sec31 Protein transport protein sec31 in Schizosaccharomyces pombe

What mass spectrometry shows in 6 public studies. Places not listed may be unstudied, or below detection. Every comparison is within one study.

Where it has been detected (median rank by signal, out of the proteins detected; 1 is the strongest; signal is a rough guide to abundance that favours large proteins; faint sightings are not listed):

cultured cells | #290 of 1800 (4 studies, 140 to 360)

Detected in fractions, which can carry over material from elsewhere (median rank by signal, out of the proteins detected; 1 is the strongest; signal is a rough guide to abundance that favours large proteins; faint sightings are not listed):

cultured cells, culture medium | #370 of 2800 (1 study)

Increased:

thiamine (5 h, slp1 repression) vs 0 h [fission yeast p41-nmt1:slp1 cells grown in EMM]: 1.5x (n=4)
phosphate starvation for 12 h vs phosphate-replete medium [culture medium of Schizosaccharomyces pombe cells grown in defined synthetic medium for 12 h]: 1.6x (n=3)

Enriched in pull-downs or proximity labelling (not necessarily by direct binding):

Epe1-GFP pull-down vs untagged control [anti-GFP pull-downs from Schizosaccharomyces pombe cells]: 2.9x (n=3)